Title: Bacillus subtilis rapB (Response regulator aspartate phosphatase B)

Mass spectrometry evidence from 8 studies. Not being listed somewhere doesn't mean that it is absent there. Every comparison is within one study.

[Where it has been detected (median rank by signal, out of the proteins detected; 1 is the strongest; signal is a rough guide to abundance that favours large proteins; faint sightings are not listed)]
* cultured cells | rank 540 of 1600 (4 studies, 390 to 900)
* pellicle biofilm | rank 850 of 2500 (1 study)
* spores | rank 860 of 1800 (1 study)

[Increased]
* 3% ethanol (60 min) vs untreated — Bacillus subtilis PY79 wild-type cells — 3.3× (n=3)
* 3% ethanol (60 min) vs untreated, in stressosome deletion strain — Bacillus subtilis PY79 cells with clean deletion of rsbRA-rsbS and all other stressosome components — 4.1× (n=3)
* 3% ethanol (60 min) vs untreated, in rsbRA/rsbS stop-codon strain — Bacillus subtilis PY79 cells with stop codons in rsbRA and rsbS and deletion of other stressosome components — 2.7× (n=3)
* 20 h vs 8 h of biofilm growth — pellicle biofilm of Bacillus subtilis NCIB 3610 — 1.7× (n=3)

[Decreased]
* subtilin-induced IsaA production (2 h) vs non-induced — crude membrane fraction of Bacillus subtilis 168 carrying pRAG3::isaA grown in LB medium — quantified only in non-induced (n=3)